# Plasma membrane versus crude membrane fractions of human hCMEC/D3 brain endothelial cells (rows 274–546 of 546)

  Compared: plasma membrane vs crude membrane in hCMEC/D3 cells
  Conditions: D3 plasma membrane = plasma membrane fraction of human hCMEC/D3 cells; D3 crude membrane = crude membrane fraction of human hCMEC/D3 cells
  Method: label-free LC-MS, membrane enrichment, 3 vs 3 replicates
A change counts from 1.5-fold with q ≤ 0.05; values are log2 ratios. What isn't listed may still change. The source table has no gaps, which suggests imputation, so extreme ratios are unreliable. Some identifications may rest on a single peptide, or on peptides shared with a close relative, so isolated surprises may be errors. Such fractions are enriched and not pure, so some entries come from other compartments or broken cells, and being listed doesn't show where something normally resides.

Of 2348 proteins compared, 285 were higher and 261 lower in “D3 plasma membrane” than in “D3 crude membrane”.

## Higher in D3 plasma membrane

| symbol | description | log2 ratio | consistent replicates |
| --- | --- | --- | --- |
| RP2 | Protein XRP2 | +0.8 | 3/3 |
| TMBIM1 | Protein lifeguard 3 | +0.8 | 3/3 |
| MOXD1 | DBH-like monooxygenase protein 1 | +0.8 | 3/3 |
| CPNE8 | Copine-8 | +0.8 | 3/3 |
| FN1 | Fibronectin | +0.8 | 3/3 |
| EPB41L2 | Band 4.1-like protein 2 | +0.8 | 3/3 |
| PLPP1 | Phospholipid phosphatase 1 | +0.8 | 3/3 |
| CDH2 | Cadherin-2 | +0.8 | 3/3 |
| ITGB5 | Integrin beta-5 | +0.8 | 3/3 |
| GGT5 | Glutathione hydrolase 5 proenzyme | +0.8 | 3/3 |
| ESAM | Endothelial cell-selective adhesion molecule | +0.8 | 3/3 |
| LGALS3 | Galectin-3 | +0.8 | 3/3 |
| PKP2 | Plakophilin-2 | +0.8 | 3/3 |
| ITGAV | Integrin alpha-V | +0.8 | 3/3 |
| ANXA2 | Annexin A2 | +0.8 | 3/3 |
| GNG10 | Guanine nucleotide-binding protein G(I)/G(S)/G(O) subunit gamma-10 | +0.8 | 3/3 |
| FLOT2 | Flotillin-2 | +0.8 | 3/3 |
| RSU1 | Ras suppressor protein 1 | +0.8 | 3/3 |
| MME | Neprilysin | +0.8 | 3/3 |
| STXBP3 | Syntaxin-binding protein 3 | +0.8 | 3/3 |
| STX4 | Syntaxin-4 | +0.8 | 3/3 |
| MYO6 | Unconventional myosin-VI | +0.8 | 3/3 |
| SLC1A4 | Neutral amino acid transporter A | +0.8 | 3/3 |
| HYCC1 | Hyccin | +0.8 | 3/3 |
| OCC1 | Overexpressed in colon carcinoma 1 protein | +0.8 | 3/3 |
| SLC4A7 | Sodium bicarbonate cotransporter 3 | +0.8 | 3/3 |
| PTPRG | Receptor-type tyrosine-protein phosphatase gamma | +0.8 | 3/3 |
| ANO6 | Anoctamin-6 | +0.8 | 3/3 |
| VASP | Vasodilator-stimulated phosphoprotein | +0.7 | 3/3 |
| PLXNB2 | Plexin-B2 | +0.7 | 3/3 |
| CLDN1 | Claudin-1 | +0.7 | 3/3 |
| BSG | Basigin | +0.7 | 3/3 |
| IGF1R | Insulin-like growth factor 1 receptor | +0.7 | 3/3 |
| ADAM17 | Disintegrin and metalloproteinase domain-containing protein 17 | +0.7 | 3/3 |
| CPNE3 | Copine-3 | +0.7 | 3/3 |
| PPL | Periplakin | +0.7 | 3/3 |
| SCAMP4 | Secretory carrier-associated membrane protein 4 | +0.7 | 3/3 |
| YES1 | Tyrosine-protein kinase Yes | +0.7 | 3/3 |
| RRAS2 | Ras-related protein R-Ras2 | +0.7 | 3/3 |
| RELL1 | RELT-like protein 1 | +0.7 | 3/3 |
| TSPAN6 | Tetraspanin-6 | +0.7 | 3/3 |
| GPC1 | Glypican-1 | +0.7 | 3/3 |
| GLIPR2 | Golgi-associated plant pathogenesis-related protein 1 | +0.7 | 3/3 |
| RAB35 | Ras-related protein Rab-35 | +0.7 | 3/3 |
| SLC26A2 | Sulfate transporter | +0.7 | 3/3 |
| ITGB3 | Integrin beta-3 | +0.7 | 3/3 |
| AP2B1 | AP-2 complex subunit beta | +0.7 | 3/3 |
| DNAJC5 | DnaJ homolog subfamily C member 5 | +0.7 | 3/3 |
| CLCN7 | H(+)/Cl(-) exchange transporter 7 | +0.7 | 3/3 |
| NHERF2 | Na(+)/H(+) exchange regulatory cofactor NHE-RF2 | +0.7 | 3/3 |
| SYPL1 | Synaptophysin-like protein 1 | +0.7 | 3/3 |
| EPB41 | Protein 4.1 | +0.7 | 3/3 |
| VAMP5 | Vesicle-associated membrane protein 5 | +0.7 | 3/3 |
| CYSTM1 | Cysteine-rich and transmembrane domain-containing protein 1 | +0.7 | 3/3 |
| CD70 | CD70 antigen | +0.7 | 3/3 |
| CASK | Peripheral plasma membrane protein CASK | +0.7 | 3/3 |
| STXBP1 | Syntaxin-binding protein 1 | +0.7 | 3/3 |
| ABCB1 | ATP-dependent translocase ABCB1 | +0.7 | 3/3 |
| FLNA | Filamin-A | +0.7 | 3/3 |
| EXOC6B | Exocyst complex component 6B | +0.7 | 3/3 |
| CSPG4 | Chondroitin sulfate proteoglycan 4 | +0.7 | 3/3 |
| PLSCR3 | Phospholipid scramblase 3 | +0.7 | 3/3 |
| ITGA3 | Integrin alpha-3 | +0.7 | 3/3 |
| MMP14 | Matrix metalloproteinase-14 | +0.7 | 3/3 |
| ATP8B1 | Phospholipid-transporting ATPase IC | +0.7 | 3/3 |
| SDC1 | Syndecan-1 | +0.7 | 3/3 |
| ARPC5L | Actin-related protein 2/3 complex subunit 5-like protein | +0.7 | 3/3 |
| CEMIP2 | Cell surface hyaluronidase CEMIP2 | +0.7 | 3/3 |
| RALA | Ras-related protein Ral-A | +0.7 | 3/3 |
| EGFR | Epidermal growth factor receptor | +0.7 | 3/3 |
| HLA-A | HLA class I histocompatibility antigen, A alpha chain | +0.7 | 3/3 |
| RHBDF2 | Inactive rhomboid protein 2 | +0.7 | 3/3 |
| CAVIN2 | Caveolae-associated protein 2 | +0.7 | 3/3 |
| MYO5A | Unconventional myosin-Va | +0.7 | 3/3 |
| CD55 | Complement decay-accelerating factor | +0.7 | 3/3 |
| EVI2B | Protein EVI2B | +0.7 | 3/3 |
| RAC1 | Ras-related C3 botulinum toxin substrate 1 | +0.7 | 3/3 |
| ITGA7 | Integrin alpha-7 | +0.7 | 3/3 |
| CD9 | CD9 antigen | +0.7 | 3/3 |
| PRKCD | Protein kinase C delta type | +0.7 | 3/3 |
| LYN | Tyrosine-protein kinase Lyn | +0.7 | 3/3 |
| ITGA6 | Integrin alpha-6 | +0.7 | 3/3 |
| STX3 | Syntaxin-3 | +0.7 | 3/3 |
| SLC29A1 | Equilibrative nucleoside transporter 1 | +0.7 | 3/3 |
| ACTR3 | Actin-related protein 3 | +0.7 | 3/3 |
| CMTM6 | CKLF-like MARVEL transmembrane domain-containing protein 6 | +0.7 | 3/3 |
| ABLIM3 | Actin-binding LIM protein 3 | +0.7 | 3/3 |
| PPP1CA | Serine/threonine-protein phosphatase PP1-alpha catalytic subunit | +0.7 | 3/3 |
| ITGB1 | Integrin beta-1 | +0.7 | 3/3 |
| DOCK10 | Dedicator of cytokinesis protein 10 | +0.7 | 3/3 |
| THY1 | Thy-1 membrane glycoprotein | +0.7 | 3/3 |
| ARPC4 | Actin-related protein 2/3 complex subunit 4 | +0.7 | 3/3 |
| CLDN11 | Claudin-11 | +0.7 | 3/3 |
| CDH13 | Cadherin-13 | +0.7 | 3/3 |
| LIN7C | Protein lin-7 homolog C | +0.7 | 3/3 |
| CDC42 | Cell division control protein 42 homolog | +0.7 | 3/3 |
| DCBLD2 | Discoidin, CUB and LCCL domain-containing protein 2 | +0.7 | 3/3 |
| PPP1R18 | Phostensin | +0.7 | 3/3 |
| LLGL1 | Lethal(2) giant larvae protein homolog 1 | +0.7 | 3/3 |
| ATP11C | Phospholipid-transporting ATPase IG | +0.7 | 3/3 |
| AHNAK | Neuroblast differentiation-associated protein AHNAK | +0.7 | 3/3 |
| STXBP2 | Syntaxin-binding protein 2 | +0.7 | 3/3 |
| TPBG | Trophoblast glycoprotein | +0.7 | 3/3 |
| CAVIN3 | Caveolae-associated protein 3 | +0.7 | 3/3 |
| STOM | Stomatin | +0.6 | 3/3 |
| PI4KA | Phosphatidylinositol 4-kinase alpha | +0.6 | 3/3 |
| SLC39A14 | Metal cation symporter ZIP14 | +0.6 | 3/3 |
| TMEM14C | Transmembrane protein 14C | +0.6 | 3/3 |
| FERMT2 | Fermitin family homolog 2 | +0.6 | 3/3 |
| EXOC1 | Exocyst complex component 1 | +0.6 | 3/3 |
| FMNL1 | Formin-like protein 1 | +0.6 | 3/3 |
| GULP1 | PTB domain-containing engulfment adapter protein 1 | +0.6 | 3/3 |
| UBTD1 | Ubiquitin domain-containing protein 1 | +0.6 | 3/3 |
| FRMD8 | FERM domain-containing protein 8 | +0.6 | 3/3 |
| EXOC4 | Exocyst complex component 4 | +0.6 | 3/3 |
| AGFG1 | Arf-GAP domain and FG repeat-containing protein 1 | +0.6 | 3/3 |
| ARPC2 | Actin-related protein 2/3 complex subunit 2 | +0.6 | 3/3 |
| HLA-B | HLA class I histocompatibility antigen, B alpha chain | +0.6 | 3/3 |
| CALD1 | Caldesmon | +0.6 | 3/3 |
| CYBRD1 | Plasma membrane ascorbate-dependent reductase CYBRD1 | +0.6 | 3/3 |
| IQGAP1 | Ras GTPase-activating-like protein IQGAP1 | +0.6 | 3/3 |
| PPP3R1 | Calcineurin subunit B type 1 | +0.6 | 3/3 |
| TUBG1 | Tubulin gamma-1 chain | +0.6 | 3/3 |
| NDUFA11 | NADH dehydrogenase [ubiquinone] 1 alpha subcomplex subunit 11 | +0.6 | 3/3 |
| CAD | Multifunctional protein CAD | +0.6 | 3/3 |
| PDLIM7 | PDZ and LIM domain protein 7 | +0.6 | 3/3 |
| MTCH1 | Mitochondrial carrier homolog 1 | +0.6 | 3/3 |
| CDH5 | Cadherin-5 | +0.6 | 3/3 |
| B2M | Beta-2-microglobulin | +0.6 | 3/3 |
| LIMA1 | LIM domain and actin-binding protein 1 | +0.6 | 3/3 |
| CDCP1 | CUB domain-containing protein 1 | +0.6 | 3/3 |
| DCUN1D3 | DCN1-like protein 3 | +0.6 | 3/3 |
| BAIAP2 | BAR/IMD domain-containing adapter protein 2 | +0.6 | 3/3 |
| HSPG2 | Basement membrane-specific heparan sulfate proteoglycan core protein | +0.6 | 3/3 |
| NUMB | Protein numb homolog | +0.6 | 3/3 |
| CYRIB | CYFIP-related Rac1 interactor B | +0.6 | 3/3 |
| TNFRSF10B | Tumor necrosis factor receptor superfamily member 10B | +0.6 | 3/3 |
| PARVA | Alpha-parvin | +0.6 | 3/3 |
| ANXA4 | Annexin A4 | +0.6 | 3/3 |
| LGALS8 | Galectin-8 | +0.6 | 3/3 |
| SNAP23 | Synaptosomal-associated protein 23 | +0.6 | 3/3 |
| ACTR2 | Actin-related protein 2 | +0.6 | 3/3 |
| TCIRG1 | V-type proton ATPase 116 kDa subunit a 3 | +0.6 | 3/3 |
| STX2 | Syntaxin-2 | +0.6 | 3/3 |
| ATP6V0A1 | V-type proton ATPase 116 kDa subunit a 1 | +0.6 | 3/3 |
| MPZL1 | Myelin protein zero-like protein 1 | +0.6 | 3/3 |
| ULBP2 | UL16-binding protein 2 | +0.6 | 3/3 |
| BST2 | Bone marrow stromal antigen 2 | +0.6 | 3/3 |

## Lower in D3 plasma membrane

| symbol | protein name | log2 ratio | consistent replicates |
| --- | --- | --- | --- |
| IKBIP | Inhibitor of nuclear factor kappa-B kinase-interacting protein | -0.8 | 3/3 |
| P4HB | Protein disulfide-isomerase | -0.8 | 3/3 |
| EMC7 | Endoplasmic reticulum membrane protein complex subunit 7 | -0.8 | 3/3 |
| CALR | Calreticulin | -0.8 | 3/3 |
| ERP29 | Endoplasmic reticulum resident protein 29 | -0.8 | 3/3 |
| TXNDC12 | Thioredoxin domain-containing protein 12 | -0.8 | 3/3 |
| P4HA2 | Prolyl 4-hydroxylase subunit alpha-2 | -0.8 | 3/3 |
| H3-3A | Histone H3.3 | -0.8 | 3/3 |
| TP53 | Cellular tumor antigen p53 | -0.8 | 3/3 |
| PIGK | GPI-anchor transamidase | -0.8 | 3/3 |
| FUBP1 | Far upstream element-binding protein 1 | -0.8 | 3/3 |
| VCP | Transitional endoplasmic reticulum ATPase | -0.7 | 3/3 |
| COPE | Coatomer subunit epsilon | -0.7 | 3/3 |
| EPRS1 | Bifunctional glutamate/proline--tRNA ligase | -0.7 | 3/3 |
| PRKACA | cAMP-dependent protein kinase catalytic subunit alpha | -0.7 | 3/3 |
| SRPRA | Signal recognition particle receptor subunit alpha | -0.7 | 3/3 |
| MOGS | Mannosyl-oligosaccharide glucosidase | -0.7 | 3/3 |
| HNRNPU | Heterogeneous nuclear ribonucleoprotein U | -0.7 | 3/3 |
| TMEM41B | Transmembrane protein 41B | -0.7 | 3/3 |
| TMTC3 | Protein O-mannosyl-transferase TMTC3 | -0.7 | 3/3 |
| KRTCAP2 | Dolichyl-diphosphooligosaccharide--protein glycosyltransferase subunit KCP2 | -0.7 | 3/3 |
| RPS10 | Small ribosomal subunit protein eS10 | -0.7 | 3/3 |
| SAMHD1 | Deoxynucleoside triphosphate triphosphohydrolase SAMHD1 | -0.7 | 3/3 |
| EIF2A | Eukaryotic translation initiation factor 2A | -0.7 | 3/3 |
| HEXA | Beta-hexosaminidase subunit alpha | -0.7 | 3/3 |
| ERO1A | ERO1-like protein alpha | -0.7 | 3/3 |
| MARS1 | Methionine--tRNA ligase, cytoplasmic | -0.7 | 3/3 |
| EMC2 | ER membrane protein complex subunit 2 | -0.7 | 3/3 |
| RARS1 | Arginine--tRNA ligase, cytoplasmic | -0.7 | 3/3 |
| ERP44 | Endoplasmic reticulum resident protein 44 | -0.7 | 3/3 |
| PRDX4 | Peroxiredoxin-4 | -0.7 | 3/3 |
| DDOST | Dolichyl-diphosphooligosaccharide--protein glycosyltransferase 48 kDa subunit | -0.7 | 3/3 |
| PTX3 | Pentraxin-related protein PTX3 | -0.7 | 3/3 |
| IGF2BP2 | Insulin-like growth factor 2 mRNA-binding protein 2 | -0.7 | 3/3 |
| FKBP11 | Peptidyl-prolyl cis-trans isomerase FKBP11 | -0.7 | 3/3 |
| RTRAF | RNA transcription, translation and transport factor protein | -0.7 | 3/3 |
| EMC4 | ER membrane protein complex subunit 4 | -0.7 | 3/3 |
| PTDSS1 | Phosphatidylserine synthase 1 | -0.7 | 3/3 |
| COPA | Coatomer subunit alpha | -0.7 | 3/3 |
| DDRGK1 | DDRGK domain-containing protein 1 | -0.7 | 3/3 |
| HNRNPAB | Heterogeneous nuclear ribonucleoprotein A/B | -0.7 | 3/3 |
| U2AF2 | Splicing factor U2AF 65 kDa subunit | -0.7 | 3/3 |
| ERAP2 | Endoplasmic reticulum aminopeptidase 2 | -0.7 | 3/3 |
| RBBP7 | Histone-binding protein RBBP7 | -0.7 | 3/3 |
| RPS28 | Small ribosomal subunit protein eS28 | -0.7 | 3/3 |
| CIRBP | Cold-inducible RNA-binding protein | -0.7 | 3/3 |
| NOMO3 | BOS complex subunit NOMO3 | -0.7 | 3/3 |
| YBX1 | Y-box-binding protein 1 | -0.7 | 3/3 |
| CALU | Calumenin | -0.7 | 3/3 |
| EIF5 | Eukaryotic translation initiation factor 5 | -0.7 | 3/3 |
| TMX1 | Thioredoxin-related transmembrane protein 1 | -0.7 | 3/3 |
| C3 | Complement C3 | -0.7 | 3/3 |
| RPL7 | Large ribosomal subunit protein uL30 | -0.7 | 3/3 |
| FKBP8 | Peptidyl-prolyl cis-trans isomerase FKBP8 | -0.7 | 3/3 |
| FKBP9 | Peptidyl-prolyl cis-trans isomerase FKBP9 | -0.7 | 3/3 |
| GET3 | ATPase GET3 | -0.7 | 3/3 |
| SGSH | N-sulphoglucosamine sulphohydrolase | -0.7 | 3/3 |
| SFPQ | Splicing factor, proline- and glutamine-rich | -0.7 | 3/3 |
| G3BP2 | Ras GTPase-activating protein-binding protein 2 | -0.7 | 3/3 |
| SPCS1 | Signal peptidase complex subunit 1 | -0.7 | 3/3 |
| SYNCRIP | Heterogeneous nuclear ribonucleoprotein Q | -0.7 | 3/3 |
| RPLP2 | Large ribosomal subunit protein P2 | -0.7 | 3/3 |
| TMX2 | Thioredoxin-related transmembrane protein 2 | -0.7 | 3/3 |
| SDF2L1 | Stromal cell-derived factor 2-like protein 1 | -0.7 | 3/3 |
| PLBD2 | Putative phospholipase B-like 2 | -0.7 | 3/3 |
| OSTC | Oligosaccharyltransferase complex subunit OSTC | -0.7 | 3/3 |
| PTMA | Prothymosin alpha | -0.7 | 3/3 |
| ASPH | Aspartyl/asparaginyl beta-hydroxylase | -0.7 | 3/3 |
| RPL28 | Large ribosomal subunit protein eL28 | -0.7 | 3/3 |
| EMC1 | ER membrane protein complex subunit 1 | -0.7 | 3/3 |
| TMEM109 | Voltage-gated monoatomic cation channel TMEM109 | -0.7 | 3/3 |
| DDX5 | Probable ATP-dependent RNA helicase DDX5 | -0.7 | 3/3 |
| HNRNPM | Heterogeneous nuclear ribonucleoprotein M | -0.7 | 3/3 |
| ALG3 | Dol-P-Man:Man(5)GlcNAc(2)-PP-Dol alpha-1,3-mannosyltransferase | -0.7 | 3/3 |
| RPN2 | Dolichyl-diphosphooligosaccharide--protein glycosyltransferase subunit 2 | -0.7 | 3/3 |
| DARS1 | Aspartate--tRNA ligase, cytoplasmic | -0.7 | 3/3 |
| GANAB | Neutral alpha-glucosidase AB | -0.7 | 3/3 |
| RPL34 | Large ribosomal subunit protein eL34 | -0.6 | 3/3 |
| LAMB1 | Laminin subunit beta-1 | -0.6 | 3/3 |
| RPL13A | Large ribosomal subunit protein uL13 | -0.6 | 3/3 |
| CCDC47 | PAT complex subunit CCDC47 | -0.6 | 3/3 |
| MYBBP1A | Myb-binding protein 1A | -0.6 | 3/3 |
| DAD1 | Dolichyl-diphosphooligosaccharide--protein glycosyltransferase subunit DAD1 | -0.6 | 3/3 |
| UGGT1 | UDP-glucose:glycoprotein glucosyltransferase 1 | -0.6 | 3/3 |
| XRCC6 | X-ray repair cross-complementing protein 6 | -0.6 | 3/3 |
| TARDBP | TAR DNA-binding protein 43 | -0.6 | 3/3 |
| BANF1 | Barrier-to-autointegration factor | -0.6 | 3/3 |
| GAA | Lysosomal alpha-glucosidase | -0.6 | 3/3 |
| EIF3F | Eukaryotic translation initiation factor 3 subunit F | -0.6 | 3/3 |
| ERMP1 | Endoplasmic reticulum metallopeptidase 1 | -0.6 | 3/3 |
| MLEC | Malectin | -0.6 | 3/3 |
| RPL35A | Large ribosomal subunit protein eL33 | -0.6 | 3/3 |
| DNAJC10 | DnaJ homolog subfamily C member 10 | -0.6 | 3/3 |
| EIF1AX | Eukaryotic translation initiation factor 1A, X-chromosomal | -0.6 | 3/3 |
| HNRNPR | Heterogeneous nuclear ribonucleoprotein R | -0.6 | 3/3 |
| TMEM97 | Sigma intracellular receptor 2 | -0.6 | 3/3 |
| SRP72 | Signal recognition particle subunit SRP72 | -0.6 | 3/3 |
| RPL36A-HNRNPH2 | RPL36A-HNRNPH2 readthrough | -0.6 | 3/3 |
| RPL6 | Large ribosomal subunit protein eL6 | -0.6 | 3/3 |
| EMC3 | ER membrane protein complex subunit 3 | -0.6 | 3/3 |
| RPN1 | Dolichyl-diphosphooligosaccharide--protein glycosyltransferase subunit 1 | -0.6 | 3/3 |
| RPLP1 | Large ribosomal subunit protein P1 | -0.6 | 3/3 |
| NUP155 | Nuclear pore complex protein Nup155 | -0.6 | 3/3 |
| DNAJB11 | DnaJ homolog subfamily B member 11 | -0.6 | 3/3 |
| DHX9 | ATP-dependent RNA helicase A | -0.6 | 3/3 |
| PLOD3 | Multifunctional procollagen lysine hydroxylase and glycosyltransferase LH3 | -0.6 | 3/3 |
| CTSD | Cathepsin D | -0.6 | 3/3 |
| RPL35 | Large ribosomal subunit protein uL29 | -0.6 | 3/3 |
| EIF4A3 | Eukaryotic initiation factor 4A-III | -0.6 | 3/3 |
| RPS29 | Small ribosomal subunit protein uS14 | -0.6 | 3/3 |
| RPL15 | Large ribosomal subunit protein eL15 | -0.6 | 3/3 |
| STT3B | Dolichyl-diphosphooligosaccharide--protein glycosyltransferase subunit STT3B | -0.6 | 3/3 |
| SEC11A | Signal peptidase complex catalytic subunit SEC11A | -0.6 | 3/3 |
| RPS13 | Small ribosomal subunit protein uS15 | -0.6 | 3/3 |
| FBL | rRNA 2'-O-methyltransferase fibrillarin | -0.6 | 3/3 |
| DPM3 | Dolichol-phosphate mannosyltransferase subunit 3 | -0.6 | 3/3 |
| TEX264 | Testis-expressed protein 264 | -0.6 | 3/3 |
| CANX | Calnexin | -0.6 | 3/3 |
| SELENOF | Selenoprotein F | -0.6 | 3/3 |
| RPL7A | Large ribosomal subunit protein eL8 | -0.6 | 3/3 |
| TALDO1 | Transaldolase | -0.6 | 3/3 |
| SELENOM | Selenoprotein M | -0.6 | 3/3 |
| H2AC1 | Histone H2A type 1-A | -0.6 | 3/3 |
| RPL31 | Large ribosomal subunit protein eL31 | -0.6 | 3/3 |
| HMOX1 | Heme oxygenase 1 | -0.6 | 3/3 |